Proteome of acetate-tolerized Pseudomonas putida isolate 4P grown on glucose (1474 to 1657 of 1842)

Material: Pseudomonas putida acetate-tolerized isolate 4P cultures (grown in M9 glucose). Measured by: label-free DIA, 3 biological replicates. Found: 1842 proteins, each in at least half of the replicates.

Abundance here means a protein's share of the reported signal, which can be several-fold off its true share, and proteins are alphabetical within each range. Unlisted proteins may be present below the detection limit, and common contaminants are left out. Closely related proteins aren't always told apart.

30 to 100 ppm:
gene_name	name
adh	2,3-butanediol dehydrogenase
aer-1	Aerotaxis receptor Aer-1
algN	Sigma factor algU regulatory protein AlgN
aroE-1	Shikimate dehydrogenase (NADP(+))
aroE-2	Shikimate dehydrogenase (NADP(+))
bioC	Malonyl-[acyl-carrier protein] O-methyltransferase
bkdB	2-oxoisovalerate dehydrogenase, lipoamide acyltransferase component
cysQ	3'(2'),5'-bisphosphate nucleotidase
erpA	Iron-sulfur cluster insertion protein ErpA
flhF	Flagellar biosynthetic protein FlhF
glyA1	Serine hydroxymethyltransferase 1
mcpS	Methyl-accepting chemotaxis protein McpS
metR-1	Transcriptional activator MetR
motA	Flagellar motor protein MotA
mutM	Formamidopyrimidine-DNA glycosylase
nhaP2	K(+)/H(+) antiporter NhaP2
nuoE	NADH dehydrogenase I, E subunit
PP_0086	Dodecin flavoprotein
PP_0357	ACT domain protein
PP_0484	Major facilitator family transporter
PP_0673	Uncharacterized protein
PP_1020	Putative glucose-6-phosphate 1-epimerase
PP_1486	Polyamine ABC transporter, periplasmic polyamine-binding protein
PP_1666	DUF2066 domain-containing protein
PP_1668	DnaA family protein
PP_1958	Uncharacterized protein
PP_2165	Response regulator
PP_2305	PNPLA domain-containing protein
PP_2387	SGNH/GDSL hydrolase family protein
PP_2656	Phosphate-binding protein PstS
PP_2893	Translocation and assembly module TamB C-terminal domain-containing protein
PP_2968	Nickel/cobalt efflux system
PP_3506	Magnesium chelatase, subunit ChII
PP_3797	Peptidase
PP_3800	Periplasmic protein
PP_4013	MutT/nudix family protein
PP_4200	Solute-binding protein family 3/N-terminal domain-containing protein
PP_4316	D-isomer specific 2-hydroxyacid dehydrogenase family protein
PP_4579	Transcriptional regulator, LysR family
PP_4586	M61 glycyl aminopeptidase
PP_4652	Membrane protein, putative
PP_4776	Transcriptional regulator, AsnC family
PP_4857	Uncharacterized protein YhjG
PP_4871	Cytokinin riboside 5'-monophosphate phosphoribohydrolase
PP_4921	Transporter, NCS1 nucleoside transporter family
PP_4940	Glycosyltransferase
PP_5173	RND efflux transporter
pxpA2	5-oxoprolinase subunit A 2
quiC1	3-dehydroshikimate dehydratase
rppH	RNA pyrophosphohydrolase

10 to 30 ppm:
symbol	name
aguA	Agmatine deiminase
apaH	Bis(5'-nucleosyl)-tetraphosphatase, symmetrical
arsC-1	Arsenate reductase
bolA	BolA protein
cmoB	tRNA U34 carboxymethyltransferase
copR	Transcriptional activator CopR
coq7	3-demethoxyubiquinol 3-hydroxylase
czrR-1	DNA-binding response regulator CzrR
dsbE	Thiol:disulfide interchange protein DsbE
dxr	1-deoxy-D-xylulose 5-phosphate reductoisomerase
eutC	Ethanolamine ammonia-lyase small subunit
flgK	Flagellar hook-associated protein FlgK
folA	Dihydrofolate reductase
folK-2	2-amino-4-hydroxy-6-hydroxymethyldihydropteridine pyrophosphokinase
fruK	Phosphofructokinase
hemA	Glutamyl-tRNA reductase
hslR	Heat shock protein 15
hutH	Histidine ammonia-lyase
hutU	Urocanate hydratase
ldhA	D-lactate dehydrogenase
lexA1	LexA repressor 1
lgt	Phosphatidylglycerol--prolipoprotein diacylglyceryl transferase
lolE	Lipoprotein releasing system, permease protein
mexT	Transcriptional regulator MexT
nnrD	ADP-dependent (S)-NAD(P)H-hydrate dehydratase
nuoK	NADH-quinone oxidoreductase subunit K
pcaB	3-carboxy-cis,cis-muconate cycloisomerase
pcaC	4-carboxymuconolactone decarboxylase
phaN	Phenylacetic acid degradation transcriptional repressor
phoB	DNA-binding response regulator PhoB
pncB	Nicotinate phosphoribosyltransferase
potI	Putrescine ABC transporter, permease protein
PP_0030	Histidine kinase
PP_0052	Metallo-beta-lactamase family protein
PP_0053	Sulfide:quinone oxidoreductase
PP_0063	Lipid A biosynthesis lauroyl acyltransferase, putative
PP_0120	Zinc ABC transporter, periplasmic zinc-binding protein ZnuA, putative
PP_0142	ABC transporter, permease protein, putative
PP_0181	TIGR02647 family protein
PP_0215	Response regulator
PP_0251	Phosphatidic acid phosphatase type 2/haloperoxidase domain-containing protein
PP_0318	DUF904 domain-containing protein
PP_0375	Prolyl oligopeptidase family protein
PP_0425	OsmC family protein
PP_0430	Uncharacterized protein
PP_0491	Formate dehydrogenase, cytochrome b556 subunit
PP_0550	NAD(P)-binding domain-containing protein
PP_0576	Lipoprotein, putative
PP_0578	Methyltransferase, putative
PP_0694	Chromosome partitioning protein
PP_0696	Energy transducer TonB
PP_0749	Uncharacterized protein
PP_0777	Glutathione peroxidase
PP_0884	Dipeptide ABC transporter, periplasmic peptide-binding protein
PP_0919	ATPase
PP_1013	Histidine kinase
PP_1057	Transcriptional regulator, PadR family
PP_1087	Outer membrane protein, OmpA family
PP_1125	Helicase, putative
PP_1135	Uncharacterized protein
PP_1152	Membrane fusion protein, putative
PP_1218	Acyl-CoA thioesterase
PP_1398	Flavin reductase like domain-containing protein
PP_1497	Transcriptional regulator, TetR family
PP_1549	Transcriptional regulator, Cro/CI family
PP_1628	CinA domain protein
PP_1631	AMP nucleosidase
PP_1657	MazG family protein
PP_1761	Sensory box protein/GGDEF family protein
PP_1806	Arabinose 5-phosphate isomerase
PP_1967	Deoxyribonuclease, TatD family
PP_1968	Transcriptional regulator, TetR family
PP_1970	Lipoprotein, putative
PP_2083	Lipase, putative
PP_2161	Chromosome partitioning protein ParA
PP_2307	CHAD domain-containing protein
PP_2308	Acyl-CoA thioesterase II, putative
PP_2460	Inosine-uridine preferring nucleoside hydrolase
PP_2474	Glutathione S-transferase family protein
PP_2583	Acetyltransferase, GNAT family
PP_2601	Transcriptional regulator, IclR family
PP_3024	ATP-binding protein
PP_3088	ImpA N-terminal domain-containing protein
PP_3092	Type IV / VI secretion system DotU domain-containing protein
PP_3093	Type VI secretion system baseplate subunit TssK
PP_3126	Polysaccharide export protein, putative
PP_3179	Transcriptional regulator, LysR family
PP_3504	DUF1652 domain-containing protein
PP_3802	Cation ABC transporter, ATP-binding protein, putative
PP_3822	Cytochrome c family protein
PP_4002	ATPase, AAA family
PP_4035	Transporter, NCS1 nucleoside transporter family
PP_4114	ATP-binding protein
PP_4148	Peptide ABC transporter, permease protein
PP_4204	Transcriptional regulator, Cro/CI family
PP_4212	Pyoverdine biosynthesis related protein
PP_4218	Lipase/esterase family protein
PP_4377	Flagellin FlaG, putative
PP_4399	Glutamine synthetase, putative
PP_4495	Aromatic amino acid transporter
PP_4582	Uncharacterized protein
PP_4593	DUF465 domain-containing protein
PP_4622	Transcriptional regulator, IclR family
PP_4633	SMc04008-like domain-containing protein
PP_4817	MaoC domain protein
PP_4904	Motility protein, MotB family
PP_4906	HDOD domain-containing protein
PP_4954	Uncharacterized protein
PP_4971	Membrane-bound lytic murein transglycosylase A
PP_4985	Ribosomal RNA small subunit methyltransferase E
PP_4988	Type IV pili sensor histidine kinase/response regulator, PilL/ChpA fusion protein
PP_5012	Ubiquinone biosynthesis accessory factor UbiJ
PP_5067	Potassium efflux system protein KefA, putative
PP_5144	NRDE family protein
PP_5156	DUF4399 domain-containing protein
PP_5175	HlyD family secretion protein
PP_5202	Cell division protein ZapA
PP_5235	Ubiquinone biosynthesis accessory factor UbiK
PP_5267	Cytochrome c5
PP_5305	Epimerase/dehydratase-related protein
pth	Peptidyl-tRNA hydrolase
rbsB	Ribose ABC transporter, periplasmic ribose-binding protein
recD	RecBCD enzyme subunit RecD
recN	DNA repair protein RecN
rsmB	Ribosomal RNA small subunit methyltransferase B
rsmJ	Ribosomal RNA small subunit methyltransferase J
sbcB	Exodeoxyribonuclease I
sbcD	Exonuclease SbcD
slyD	Peptidyl-prolyl cis-trans isomerase
tauA	Taurine ABC transporter, periplasmic taurine-binding protein
ubiH	2-octaprenyl-6-methoxyphenyl hydroxylase
uvrC	UvrABC system protein C
ydiU	Protein nucleotidyltransferase YdiU
zwf-3	Glucose-6-phosphate 1-dehydrogenase